## Mus musculus Fa2h (Fatty acid 2-hydroxylase)

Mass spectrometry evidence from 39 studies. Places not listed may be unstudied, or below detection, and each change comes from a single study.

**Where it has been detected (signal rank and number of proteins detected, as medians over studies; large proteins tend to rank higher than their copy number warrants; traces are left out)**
spinal cord: #1200 of 5300 (2 studies, 970 to 1400)
gastric epithelial cells: #1200 of 4400 (1 study)
intestinal epithelial cells: #2400 of 7300 (1 study)
sciatic nerve: #2400 of 6400 (5 studies, 1600 to 3300)
intestinal crypts: #1900 of 4100 (1 study)
large intestine: #2900 of 7300 (1 study)
inhibitory forebrain neurons: #2200 of 3800 (1 study)
paw skin: #3000 of 6900 (2 studies, 2700 to 3300)
colon epithelium (Mus musculus with Citrobacter rodentium): #3100 of 6300 (1 study)
proximal colon: #3100 of 5900 (1 study)
colon epithelial cells: #3500 of 6800 (3 studies, 2000 to 3800)
cortex: #3500 of 6700 (1 study)
dorsal root ganglion: #3800 of 7900 (3 studies, 3000 to 4600)
stomach: #3800 of 7700 (3 studies, 2100 to 5100)
late 2-cell embryo: #3400 of 5200 (2 studies)
MII oocytes: #3600 of 5200 (2 studies)
distal colon: #3900 of 6000 (1 study)
astrocytes: #3800 of 5500 (1 study)
brain: #4500 of 7400 (3 studies, 3900 to 5400)
cerebellum: #4100 of 6000 (1 study)
colon: #5800 of 8800 (3 studies, 2300 to 6200)
testis: #5800 of 8400 (1 study)

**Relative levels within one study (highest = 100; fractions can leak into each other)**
stomach 100, large intestine 63, brain 50
sciatic nerve 100, dorsal spinal cord 87, paw skin 74, dorsal root ganglion 42

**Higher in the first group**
4 weeks vs 1 week of age — brain of C57BL/6J mice — quantified only in 4 weeks (n=9)
postnatal day 5 vs day 2 — oocytes isolated from mouse ovaries — quantified only in P5 (n=6)
round spermatids vs late diplotene spermatocytes — sorted male germ cells from mouse testis — 2.3x (n=3)

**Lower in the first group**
wild-type C. rodentium-attached cells (6 dpi) vs uninfected — EpCAM+ colonic epithelial cells sorted from distal colon of C57BL/6 mice — 1.4x (n=3)
lysolecithin lesion at 7 dpi vs no injection — corpus callosum of mice — 1.5x (n=4)
lysolecithin lesion at 14 dpi vs no injection — corpus callosum of mice — 1.6x (n=5)
CMTR1 conditional knockout (Emx1-Cre) vs wild type — hippocampus of 10-week-old male mice — 1.4x (n=4)
4F mini-oocytes (day 21) vs in vivo fully grown oocytes — oocyte-like cells (mini-oocytes) induced in culture from mouse embryonic stem cells vs fully grown oocytes collected from ovaries of mice — 1.7x (n=3)
8F mini-oocytes (day 21) vs in vivo fully grown oocytes — oocyte-like cells (mini-oocytes) induced in culture from mouse embryonic stem cells vs fully grown oocytes collected from ovaries of mice — 1.7x (n=3)
14-week-old vs 4-week-old females — paw skin (dermis and epidermis) of C57BL/6J mice — 2.2x (n=4)
14-week-old vs 4-week-old females — sciatic nerve of C57BL/6J mice — 2.3x (n=3)
spared nerve injury vs sham surgery, 14 days after — sciatic nerve of 4-week-old male mice — 1.9x (n=6)
imiquimod with vehicle gel vs vehicle gel only — back skin of adult mice — 3.2x (n=6)

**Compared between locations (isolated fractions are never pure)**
dorsal spinal cord vs dorsal root ganglia — Mus musculus — 2.1x higher (n=6)